Plasmodium falciparum PF3D7_0410900, Uncharacterized protein

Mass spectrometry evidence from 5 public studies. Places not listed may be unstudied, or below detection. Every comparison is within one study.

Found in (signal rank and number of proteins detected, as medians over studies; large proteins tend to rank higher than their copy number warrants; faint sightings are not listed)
* gametocytes; no. 810 of 4300 (1 study)
* cultured cells; no. 1100 of 3800 (2 studies, 970 to 1300)
* cultured cells (Plasmodium falciparum with Homo sapiens); no. 1100 of 2600 (1 study)
* stage V gametocytes; no. 1400 of 2300 (1 study)
* asexual blood stage (Plasmodium falciparum with Homo sapiens); no. 2300 of 5900 (1 study)